== Putative cytochrome P450 (SCO2884) in Streptomyces coelicolor ==

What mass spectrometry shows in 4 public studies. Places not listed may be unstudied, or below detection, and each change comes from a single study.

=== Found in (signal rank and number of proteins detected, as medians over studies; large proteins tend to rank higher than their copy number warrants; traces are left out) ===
cultured cells	#290 of 1900 (4 studies, 170 to 800)

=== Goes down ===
M1152 vs M145 at 33 h after inoculation — mycelium of Streptomyces coelicolor M1152 from batch fermentations vs mycelium of Streptomyces coelicolor M145 from batch fermentations — 1.6x (n=3)
strain 2H1A vs wild type — Streptomyces coelicolor colonies grown on SFM agar — 2.6x (n=3)
strain 8H1B vs wild type — Streptomyces coelicolor colonies grown on SFM agar — 2.4x (n=3)
strain 9H1B vs wild type — Streptomyces coelicolor colonies grown on SFM agar — 2.7x (n=3)
atrA overexpression vs empty vector, both in scbA deletion strain, 27 h — Streptomyces coelicolor A3(2) scbA deletion strains grown on solid 79NG medium — 3.5x (n=3)